**APZ42_030838 (Isoleucyl-tRNA synthetase), Daphnia magna**

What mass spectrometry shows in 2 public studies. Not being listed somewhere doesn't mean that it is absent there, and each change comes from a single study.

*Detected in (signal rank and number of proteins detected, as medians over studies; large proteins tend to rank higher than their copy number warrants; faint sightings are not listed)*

* whole organism: #400 of 2300 (1 study)
* whole body: #920 of 4400 (1 study)
* gut: #1000 of 5000 (1 study)